**Pseudomonas aeruginosa PA4788 (MaoC-like domain-containing protein)**

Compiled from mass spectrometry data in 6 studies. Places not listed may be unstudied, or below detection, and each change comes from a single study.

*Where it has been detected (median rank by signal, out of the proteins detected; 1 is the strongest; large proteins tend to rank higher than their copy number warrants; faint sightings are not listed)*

cultured cells | no. 2100 of 3800 (4 studies, 1800 to 2200)
cultured cells (Pseudomonas aeruginosa with Pseudomonas phage WCHPA-P1) | no. 2400 of 3400 (1 study)

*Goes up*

Pseudomonas aeruginosa clinical isolate LESB58 grown in cation-adjusted Mueller-Hinton broth; carbenicillin (4 h) vs untreated 4 h control: 1.7x (n=4)